PE 39:2

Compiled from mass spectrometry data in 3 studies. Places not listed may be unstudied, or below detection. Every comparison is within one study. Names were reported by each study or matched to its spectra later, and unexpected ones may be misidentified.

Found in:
• Huh-7 Lok cells (Homo sapiens); 2 studies
• Huh7 cells (Homo sapiens); 1 study
• kidney (Mus musculus); 1 study